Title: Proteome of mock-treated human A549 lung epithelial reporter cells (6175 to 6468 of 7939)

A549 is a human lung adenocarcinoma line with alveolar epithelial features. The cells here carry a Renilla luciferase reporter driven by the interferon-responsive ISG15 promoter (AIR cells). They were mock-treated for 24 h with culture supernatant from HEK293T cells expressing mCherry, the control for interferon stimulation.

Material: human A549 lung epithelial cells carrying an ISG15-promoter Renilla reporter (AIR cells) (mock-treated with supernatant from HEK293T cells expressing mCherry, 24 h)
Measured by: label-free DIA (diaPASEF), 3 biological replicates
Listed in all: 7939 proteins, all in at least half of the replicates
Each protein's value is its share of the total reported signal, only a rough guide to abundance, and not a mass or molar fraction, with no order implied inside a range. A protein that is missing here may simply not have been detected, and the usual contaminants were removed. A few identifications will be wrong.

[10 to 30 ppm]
Symbol	Protein id	Protein
ABHD18	Q0P651	Protein ABHD18
ABL2	P42684	Tyrosine-protein kinase ABL2
ADCY3	O60266	Adenylate cyclase type 3
AKTIP	Q9H8T0	AKT-interacting protein
ALMS1	Q8TCU4	Centrosome-associated protein ALMS1
ALPK2	Q86TB3	Alpha-protein kinase 2
AMD1	P17707	S-adenosylmethionine decarboxylase proenzyme
ANAPC10	Q9UM13	Anaphase-promoting complex subunit 10
ANKRD13A	Q8IZ07	Ankyrin repeat domain-containing protein 13A
ANKRD26	Q9UPS8	Ankyrin repeat domain-containing protein 26
ANKS1A	Q92625	Ankyrin repeat and SAM domain-containing protein 1A
ANLN	Q9NQW6	Anillin
AP5Z1	O43299	AP-5 complex subunit zeta-1
APBA2	Q99767	Amyloid-beta A4 precursor protein-binding family A member 2
APC	P25054	Adenomatous polyposis coli protein
ARHGEF7	Q14155	Rho guanine nucleotide exchange factor 7
ARSB	P15848	Arylsulfatase B
ATG4C	Q96DT6	Cysteine protease ATG4C
ATP11A	P98196	Phospholipid-transporting ATPase IH
ATP13A3	Q9H7F0	Polyamine-transporting ATPase 13A3
ATP9B	O43861	Probable phospholipid-transporting ATPase IIB
ATRN	O75882	Attractin
AVEN	Q9NQS1	Cell death regulator Aven
AZI2	Q9H6S1	5-azacytidine-induced protein 2
BAZ1A	Q9NRL2	Bromodomain adjacent to zinc finger domain protein 1A
BBS2	Q9BXC9	BBSome complex member BBS2
BCKDK	O14874	Branched-chain alpha-ketoacid dehydrogenase kinase
BLOC1S2	Q6QNY1	Biogenesis of lysosome-related organelles complex 1 subunit 2
BLOC1S5	Q8TDH9	Biogenesis of lysosome-related organelles complex 1 subunit 5
BLTP2	Q14667	Bridge-like lipid transfer protein family member 2
BMAL1	O00327	Basic helix-loop-helix ARNT-like protein 1
C19orf47	Q8N9M1	Uncharacterized protein C19orf47
C1S	P09871	Complement C1s subcomponent
C2CD3	Q4AC94	C2 domain-containing protein 3
C9orf72	Q96LT7	Guanine nucleotide exchange factor C9orf72
CACNG6	Q9BXT2	Voltage-dependent calcium channel gamma-6 subunit
CACTIN	Q8WUQ7	Splicing factor Cactin
CAMSAP2	Q08AD1	Calmodulin-regulated spectrin-associated protein 2
CAMSAP3	Q9P1Y5	Calmodulin-regulated spectrin-associated protein 3
CCDC71L	Q8N9Z2	Coiled-coil domain-containing protein 71L
CDC42EP1	Q00587	Cdc42 effector protein 1
CENPF	P49454	Centromere protein F
CENPH	Q9H3R5	Centromere protein H
CENPP	Q6IPU0	Centromere protein P
CEP120	Q8N960	Centrosomal protein of 120 kDa
CEP192	Q8TEP8	Centrosomal protein of 192 kDa
CEP78	Q5JTW2	Centrosomal protein of 78 kDa
CEP89	Q96ST8	Centrosomal protein of 89 kDa
CERCAM	Q5T4B2	Inactive glycosyltransferase 25 family member 3
CFH	P08603	Complement factor H
CGN	Q9P2M7	Cingulin
CHPT1	Q8WUD6	Cholinephosphotransferase 1
COMMD5	Q9GZQ3	COMM domain-containing protein 5
CP	P00450	Ceruloplasmin
CPM	P14384	Carboxypeptidase M
CRY1	Q16526	Cryptochrome-1
CTSH	P09668	Pro-cathepsin H
CTTNBP2	Q8WZ74	Cortactin-binding protein 2
DAAM1	Q9Y4D1	Disheveled-associated activator of morphogenesis 1
DENND5B	Q6ZUT9	DENN domain-containing protein 5B
DGKA	P23743	Diacylglycerol kinase alpha
DIP2A	Q14689	Disco-interacting protein 2 homolog A
DNA2	P51530	DNA replication ATP-dependent helicase/nuclease DNA2
DOCK6	Q96HP0	Dedicator of cytokinesis protein 6
DPH1	Q9BZG8	2-(3-amino-3-carboxypropyl)histidine synthase subunit 1
DPP8	Q6V1X1	Dipeptidyl peptidase 8
DPYSL3	Q14195	Dihydropyrimidinase-related protein 3
DRAP1	Q14919	Dr1-associated corepressor
DROSHA	Q9NRR4	Ribonuclease 3
DYNC2H1	Q8NCM8	Cytoplasmic dynein 2 heavy chain 1
E2F6	O75461	Transcription factor E2F6
EEFSEC	P57772	Selenocysteine-specific elongation factor
EID2	Q8N6I1	EP300-interacting inhibitor of differentiation 2
EIF4ENIF1	Q9NRA8	Eukaryotic translation initiation factor 4E transporter
EXT2	Q93063	Exostosin-2
FAIM	Q9NVQ4	Fas apoptotic inhibitory molecule 1
FAM200C	Q8IZ13	Protein FAM200C
FANCM	Q8IYD8	Fanconi anemia group M protein
FARS2	O95363	Phenylalanine--tRNA ligase, mitochondrial
FBXL3	Q9UKT7	F-box/LRR-repeat protein 3
FBXO9	Q9UK97	F-box only protein 9
FCHSD1	Q86WN1	F-BAR and double SH3 domains protein 1
FCHSD2	O94868	F-BAR and double SH3 domains protein 2
FGFR1OP2	Q9NVK5	FGFR1 oncogene partner 2
FHIP2B	Q86V87	FHF complex subunit HOOK-interacting protein 2B
FKBPL	Q9UIM3	FK506-binding protein-like
FMNL2	Q96PY5	Formin-like protein 2
FOXJ3	Q9UPW0	Forkhead box protein J3
FOXP4	Q8IVH2	Forkhead box protein P4
FZD6	O60353	Frizzled-6
GAL3ST1	Q99999	Galactosylceramide sulfotransferase
GATAD1	Q8WUU5	GATA zinc finger domain-containing protein 1
GCC1	Q96CN9	GRIP and coiled-coil domain-containing protein 1
GGNBP2	Q9H3C7	Gametogenetin-binding protein 2
GLRX2	Q9NS18	Glutaredoxin-2, mitochondrial
GM2A	P17900	Ganglioside GM2 activator
GPRIN3	Q6ZVF9	G protein-regulated inducer of neurite outgrowth 3
GSDMD	P57764	Gasdermin-D
GSTCD	Q8NEC7	Glutathione S-transferase C-terminal domain-containing protein
GTF2A2	P52657	Transcription initiation factor IIA subunit 2
HAUS2	Q9NVX0	HAUS augmin-like complex subunit 2
HDAC4	P56524	Histone deacetylase 4
HMBOX1	Q6NT76	Homeobox-containing protein 1
HMGCR	P04035	3-hydroxy-3-methylglutaryl-coenzyme A reductase
HOMER1	Q86YM7	Homer protein homolog 1
HPS5	Q9UPZ3	BLOC-2 complex member HPS5
HSD3B7	Q9H2F3	3 beta-hydroxysteroid dehydrogenase type 7
IGFBP3	P17936	Insulin-like growth factor-binding protein 3
INHBB	P09529	Inhibin beta B chain
JMJD4	Q9H9V9	2-oxoglutarate and iron-dependent oxygenase JMJD4
KAT8	Q9H7Z6	Histone acetyltransferase KAT8
KDM4B	O94953	Lysine-specific demethylase 4B
KIAA0513	O60268	Uncharacterized protein KIAA0513
KIF13A	Q9H1H9	Kinesin-like protein KIF13A
KIF18B	Q86Y91	Kinesin-like protein KIF18B
KLHL22	Q53GT1	Kelch-like protein 22
KLHL7	Q8IXQ5	Kelch-like protein 7
KMT2A	Q03164	Histone-lysine N-methyltransferase 2A
LAMTOR3	Q9UHA4	Ragulator complex protein LAMTOR3
LIPE	Q05469	Hormone-sensitive lipase
LPAR1	Q92633	Lysophosphatidic acid receptor 1
LRFN1	Q9P244	Leucine-rich repeat and fibronectin type III domain-containing protein 1
LRP1	Q07954	Prolow-density lipoprotein receptor-related protein 1
LRRC45	Q96CN5	Leucine-rich repeat-containing protein 45
LRRC8C	Q8TDW0	Volume-regulated anion channel subunit LRRC8C
MAGI3	Q5TCQ9	Membrane-associated guanylate kinase, WW and PDZ domain-containing protein 3
MAP3K5	Q99683	Mitogen-activated protein kinase kinase kinase 5
MAP3K8	P41279	Mitogen-activated protein kinase kinase kinase 8
MAPDA	Q6DHV7	N6-Methyl-AMP deaminase
MARCHF5	Q9NX47	E3 ubiquitin-protein ligase MARCHF5
MARCHF7	Q9H992	E3 ubiquitin-protein ligase MARCHF7
MARF1	Q9Y4F3	Meiosis regulator and mRNA stability factor 1
MCL1	Q07820	Induced myeloid leukemia cell differentiation protein Mcl-1
MCRS1	Q96EZ8	Microspherule protein 1
MCUB	Q9NWR8	Calcium uniporter regulatory subunit MCUb, mitochondrial
MDC1	Q14676	Mediator of DNA damage checkpoint protein 1
MED13	Q9UHV7	Mediator of RNA polymerase II transcription subunit 13
METTL14	Q9HCE5	N(6)-adenosine-methyltransferase non-catalytic subunit METTL14
MFSD5	Q6N075	Molybdate-anion transporter
MFSD8	Q8NHS3	Major facilitator superfamily domain-containing protein 8
MGMT	P16455	Methylated-DNA--protein-cysteine methyltransferase
MGST3	O14880	Glutathione S-transferase 3, mitochondrial
Mgu	P10746	Uroporphyrinogen-III synthase
MSANTD7	A0A1W2PQ72	Myb/SANT-like DNA-binding domain-containing protein 7
MSRB3	Q8IXL7	Methionine-R-sulfoxide reductase B3
MTERF4	Q7Z6M4	Transcription termination factor 4, mitochondrial
MTFR2	Q6P444	Mitochondrial fission regulator 2
MTMR9	Q96QG7	Myotubularin-related protein 9
NAAA	Q02083	N-acylethanolamine-hydrolyzing acid amidase
NBR1	Q14596	Next to BRCA1 gene 1 protein
NCKAP5L	Q9HCH0	Nck-associated protein 5-like
NET1	Q7Z628	Neuroepithelial cell-transforming gene 1 protein
NFIC	P08651	Nuclear factor 1 C-type
NFKBIE	O00221	NF-kappa-B inhibitor epsilon
NFRKB	Q6P4R8	Nuclear factor related to kappa-B-binding protein
NIPBL	Q6KC79	Nipped-B-like protein
NKIRAS1	Q9NYS0	NF-kappa-B inhibitor-interacting Ras-like protein 1
NOTCH2	Q04721	Neurogenic locus notch homolog protein 2
NSD1	Q96L73	Histone-lysine N-methyltransferase, H3 lysine-36 specific
NXPE3	Q969Y0	NXPE family member 3
OGFOD3	Q6PK18	2-oxoglutarate and iron-dependent oxygenase domain-containing protein 3
OGG1	O15527	N-glycosylase/DNA lyase
OXSR1	O95747	Serine/threonine-protein kinase OSR1
PABIR2	Q7Z309	PABIR family member 2
PAGR1	Q9BTK6	PAXIP1-associated glutamate-rich protein 1
PALS1	Q8N3R9	Protein PALS1
PAM16	Q9Y3D7	Mitochondrial import inner membrane translocase subunit TIM16
PBLD	P30039	Phenazine biosynthesis-like domain-containing protein
PCNX3	Q9H6A9	Pecanex-like protein 3
PCYOX1L	Q8NBM8	Prenylcysteine oxidase 1-like
PDP2	Q9P2J9	[Pyruvate dehydrogenase [acetyl-transferring]]-phosphatase 2, mitochondrial
PEAK1	Q9H792	Inactive tyrosine-protein kinase PEAK1
PGGHG	Q32M88	Protein-glucosylgalactosylhydroxylysine glucosidase
PHACTR4	Q8IZ21	Phosphatase and actin regulator 4
PHKA2	P46019	Phosphorylase b kinase regulatory subunit alpha, liver isoform
PHLDB3	Q6NSJ2	Pleckstrin homology-like domain family B member 3
PIBF1	Q8WXW3	Progesterone-induced-blocking factor 1
PIGQ	Q9BRB3	Phosphatidylinositol N-acetylglucosaminyltransferase subunit Q
PIK3R1	P27986	Phosphatidylinositol 3-kinase regulatory subunit alpha
PLEKHF1	Q96S99	Pleckstrin homology domain-containing family F member 1
PLEKHM1	Q9Y4G2	Pleckstrin homology domain-containing family M member 1
POGK	Q9P215	Pogo transposable element with KRAB domain
POLE2	P56282	DNA polymerase epsilon subunit 2
POLI	Q9UNA4	DNA polymerase iota
POLR2D	O15514	DNA-directed RNA polymerase II subunit RPB4
POLR3A	O14802	DNA-directed RNA polymerase III subunit RPC1
POLR3E	Q9NVU0	DNA-directed RNA polymerase III subunit RPC5
POLR3G	O15318	DNA-directed RNA polymerase III subunit RPC7
POMGNT2	Q8NAT1	Protein O-linked-mannose beta-1,4-N-acetylglucosaminyltransferase 2
PPFIA3	O75145	Liprin-alpha-3
PPM1H	Q9ULR3	Protein phosphatase 1H
PPP1R37	O75864	Protein phosphatase 1 regulatory subunit 37
PPP2R2D	Q66LE6	Serine/threonine-protein phosphatase 2A 55 kDa regulatory subunit B delta isoform
PRELID3B	Q9Y3B1	PRELI domain containing protein 3B
PREPL	Q4J6C6	Prolyl endopeptidase-like
PREX1	Q8TCU6	Phosphatidylinositol 3,4,5-trisphosphate-dependent Rac exchanger 1 protein
PRKCQ	Q04759	Protein kinase C theta type
PRKD1	Q15139	Serine/threonine-protein kinase D1
PROSER2	Q86WR7	Proline and serine-rich protein 2
PUS10	Q3MIT2	tRNA pseudouridine synthase Pus10
PUS7L	Q9H0K6	Pseudouridylate synthase PUS7L
RAB38	P57729	Ras-related protein Rab-38
RARRES1	P49788	Retinoic acid receptor responder protein 1
RASEF	Q8IZ41	Ras and EF-hand domain-containing protein
RB1CC1	Q8TDY2	RB1-inducible coiled-coil protein 1
RBL1	P28749	Retinoblastoma-like protein 1
RC3H2	Q9HBD1	Roquin-2
RERE	Q9P2R6	Arginine-glutamic acid dipeptide repeats protein
RIMKLB	Q9ULI2	Beta-citrylglutamate synthase B
RNF10	Q8N5U6	E3 ubiquitin-protein ligase RNF10
RNF135	Q8IUD6	E3 ubiquitin-protein ligase RNF135
RNF41	Q9H4P4	E3 ubiquitin-protein ligase NRDP1
RTKN	Q9BST9	Rhotekin
RUNDC1	Q96C34	RUN domain-containing protein 1
SDK2	Q58EX2	Protein sidekick-2
SELENOF	O60613	Selenoprotein F
SEMA3A	Q14563	Semaphorin-3A
SETX	Q7Z333	Probable helicase senataxin
SGO2	Q562F6	Shugoshin 2
SGTB	Q96EQ0	Small glutamine-rich tetratricopeptide repeat-containing protein beta
SH2B1	Q9NRF2	SH2B adapter protein 1
SH3BP1	Q9Y3L3	SH3 domain-binding protein 1
SIAE	Q9HAT2	Sialate O-acetylesterase
SIK3	Q9Y2K2	Serine/threonine-protein kinase SIK3
SIMC1	Q8NDZ2	SUMO-interacting motif-containing protein 1
SIN3B	O75182	Paired amphipathic helix protein Sin3b
SIRT7	Q9NRC8	NAD-dependent protein deacetylase sirtuin-7
SLC1A1	P43005	Excitatory amino acid transporter 3
SLC25A25	Q6KCM7	Mitochondrial adenyl nucleotide antiporter SLC25A25
SLC25A26	Q70HW3	Mitochondrial S-adenosylmethionine carrier protein
SLC26A2	P50443	Sulfate transporter
SLC35F3	Q8IY50	Solute carrier family 35 member F3
SLC46A1	Q96NT5	Proton-coupled folate transporter
SLC7A6OS	Q96CW6	Probable RNA polymerase II nuclear localization protein SLC7A6OS
SLC9A6	Q92581	Sodium/hydrogen exchanger 6
SNX24	Q9Y343	Sorting nexin-24
SORL1	Q92673	Sortilin-related receptor
SOWAHC	Q53LP3	Ankyrin repeat domain-containing protein SOWAHC
SPEN	Q96T58	Msx2-interacting protein
SPP1	P10451	Osteopontin
ST3GAL5	Q9UNP4	Lactosylceramide alpha-2,3-sialyltransferase
STK16	O75716	Serine/threonine-protein kinase 16
STK38L	Q9Y2H1	Serine/threonine-protein kinase 38-like
STX6	O43752	Syntaxin-6
TAF5	Q15542	Transcription initiation factor TFIID subunit 5
TAF6	P49848	Transcription initiation factor TFIID subunit 6
TANGO6	Q9C0B7	Transport and Golgi organization protein 6 homolog
TANK	Q92844	TRAF family member-associated NF-kappa-B activator
TBC1D2B	Q9UPU7	TBC1 domain family member 2B
TCEAL5	Q5H9L2	Transcription elongation factor A protein-like 5
TECPR1	Q7Z6L1	Tectonin beta-propeller repeat-containing protein 1
TECPR2	O15040	Tectonin beta-propeller repeat-containing protein 2
TGFB1	P01137	Transforming growth factor beta-1 proprotein
TGFBR3	Q03167	Transforming growth factor beta receptor type 3
TGFBRAP1	Q8WUH2	Transforming growth factor-beta receptor-associated protein 1
TMEM165	Q9HC07	Putative divalent cation/proton antiporter TMEM165
TMEM168	Q9H0V1	Transmembrane protein 168
TNRC6A	Q8NDV7	Trinucleotide repeat-containing gene 6A protein
TOM1L2	Q6ZVM7	TOM1-like protein 2
TOPBP1	Q92547	DNA topoisomerase 2-binding protein 1
TPST1	O60507	Protein-tyrosine sulfotransferase 1
TRAF5	O00463	TNF receptor-associated factor 5
TRAFD1	O14545	TRAF-type zinc finger domain-containing protein 1
TRIM34	Q9BYJ4	E3 ubiquitin-protein ligase TRIM34
TRUB2	O95900	Pseudouridylate synthase TRUB2, mitochondrial
TSPAN13	O95857	Tetraspanin-13
TTC17	Q96AE7	Tetratricopeptide repeat protein 17
TTC28	Q96AY4	Tetratricopeptide repeat protein 28
TTC31	Q49AM3	Tetratricopeptide repeat protein 31
TTC8	Q8TAM2	Tetratricopeptide repeat protein 8
TUBGCP6	Q96RT7	Gamma-tubulin complex component 6
TYW1	Q9NV66	S-adenosyl-L-methionine-dependent tRNA 4-demethylwyosine synthase TYW1
UBE2C	O00762	Ubiquitin-conjugating enzyme E2 C
UBE2J1	Q9Y385	Ubiquitin-conjugating enzyme E2 J1
UBN2	Q6ZU65	Ubinuclein-2
USH1C	Q9Y6N9	Harmonin
USP33	Q8TEY7	Ubiquitin carboxyl-terminal hydrolase 33
USP42	Q9H9J4	Ubiquitin carboxyl-terminal hydrolase 42
USP54	Q70EL1	Ubiquitin carboxyl-terminal hydrolase 54
VPS37B	Q9H9H4	Vacuolar protein sorting-associated protein 37B
WDR72	Q3MJ13	WD repeat-containing protein 72
WWP2	O00308	NEDD4-like E3 ubiquitin-protein ligase WWP2
Y-FGCZCont00293	Y-FGCZCont00293	
Y-FGCZCont00374	Y-FGCZCont00374	
YOD1	Q5VVQ6	Ubiquitin thioesterase OTU1
ZBTB38	Q8NAP3	Zinc finger and BTB domain-containing protein 38
ZC3H11A	O75152	Zinc finger CCCH domain-containing protein 11A
ZFHX3	Q15911	Zinc finger homeobox protein 3
ZFYVE1	Q9HBF4	Zinc finger FYVE domain-containing protein 1
ZFYVE26	Q68DK2	Zinc finger FYVE domain-containing protein 26
ZNF335	Q9H4Z2	Zinc finger protein 335
ZNF646	O15015	Zinc finger protein 646
ZNHIT6	Q9NWK9	Box C/D snoRNA protein 1
ZSCAN29	Q8IWY8	Zinc finger and SCAN domain-containing protein 29